# IPO13 Importin-13 in Gallus gallus

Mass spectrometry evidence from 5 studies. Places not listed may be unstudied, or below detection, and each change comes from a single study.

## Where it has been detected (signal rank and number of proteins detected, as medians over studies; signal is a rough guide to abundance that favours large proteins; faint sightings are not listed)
* midbrain: no. 1100 of 5800 (1 study)
* DT40 cells: no. 2600 of 5100 (2 studies, 1800 to 3400)
* chondrogenic micromass culture: no. 2800 of 5900 (1 study)
* brain: no. 3200 of 6300 (1 study)

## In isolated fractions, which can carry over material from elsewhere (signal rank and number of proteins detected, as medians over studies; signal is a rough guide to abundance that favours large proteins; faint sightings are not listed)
* DT40 cells, chromatin: no. 1200 of 5700 (1 study)

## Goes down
* day 15 vs day 1 of chondrogenic culture [chondrogenic micromass cultures from chicken embryonic limb bud chondroprogenitor cells]: 1.8x (n=3)